Title: Cecal bile acids in C57BL/6J mice on high-fat diet given vancomycin or placebo

C57BL/6J mice received vancomycin in drinking water from six weeks of age before four weeks on a 60% fat diet, and were compared with placebo-treated mice on the same diet. Cecal contents were analysed by reversed-phase LC-MS in negative mode. Vancomycin depletes Gram-positive gut bacteria, including those that turn host primary bile acids into secondary bile acids, and is usually expected to raise primary bile acids; here several primary bile acids fell.

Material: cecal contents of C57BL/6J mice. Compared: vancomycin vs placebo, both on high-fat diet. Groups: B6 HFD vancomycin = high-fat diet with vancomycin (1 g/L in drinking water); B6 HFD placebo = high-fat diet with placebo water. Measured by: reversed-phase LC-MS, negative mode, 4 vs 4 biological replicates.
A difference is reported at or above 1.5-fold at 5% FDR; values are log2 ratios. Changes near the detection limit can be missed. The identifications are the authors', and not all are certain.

Of 29 compounds tested, 1 was higher and 6 lower in “B6 HFD vancomycin” than in “B6 HFD placebo”.

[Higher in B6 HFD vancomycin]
{"compound": "Taurochenodeoxycholic acid", "log2 fold change": "+2.2", "same direction in": "4/4", "q": 0.02}

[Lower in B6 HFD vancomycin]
{"name": "Cholic acid", "log2 fold change": -12.0, "same direction in": "4/4", "q": "3e-06"}
{"name": "Deoxycholic acid", "log2 fold change": -11.7, "same direction in": "4/4", "q": "8e-08"}
{"name": "Taurolithocholic acid", "log2 fold change": -8.7, "same direction in": "3/3", "q": "5e-05"}
{"name": "beta-Muricholic acid", "log2 fold change": -6.9, "same direction in": "4/4", "q": "6e-07"}
{"name": "Glycocholic acid", "log2 fold change": -3.1, "same direction in": "4/4", "q": 0.02}
{"name": "12(S)-HETE", "log2 fold change": -1.9, "same direction in": "4/4", "q": 0.05}

Taurine-conjugated chenodeoxycholic acid goes up. Cholic, deoxycholic and taurolithocholic acid fall by hundreds to thousands of fold. The fall in deoxycholic and taurolithocholic acid fits loss of bacterial 7α-dehydroxylation, but the fall in primary cholic, glycocholic and beta-muricholic acid is not the build-up of primary bile acids usually expected.